serC – Phosphoserine aminotransferase in Bacteroides thetaiotaomicron

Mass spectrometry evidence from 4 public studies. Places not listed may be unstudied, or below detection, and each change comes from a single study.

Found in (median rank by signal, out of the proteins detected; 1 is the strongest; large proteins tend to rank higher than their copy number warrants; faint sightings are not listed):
cultured cells; #75 of 1900 (4 studies, 22 to 130)
cultured cells (Bacteroides thetaiotaomicron with Agathobacter rectalis); #120 of 2000 (1 study)

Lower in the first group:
egg-white protein vs glucose as sole carbon source — Bacteroides thetaiotaomicron VPI-5482 cultures in minimal medium — 1.7x (n=3)
mucin vs glucose as sole carbon source — Bacteroides thetaiotaomicron VPI-5482 cultures in minimal medium — 1.9x (n=3)
soy protein vs glucose as sole carbon source — Bacteroides thetaiotaomicron VPI-5482 cultures in minimal medium — 1.6x (n=3)
yeast protein vs glucose as sole carbon source — Bacteroides thetaiotaomicron VPI-5482 cultures in minimal medium — 1.9x (n=3)
BT1221 (G6PDH) deletion vs wild type — whole cells of Bacteroides thetaiotaomicron VPI-5482 — 1.9x (n=6)
rokA (glucokinase) deletion vs wild type — whole cells of Bacteroides thetaiotaomicron VPI-5482 — 1.7x (n=5)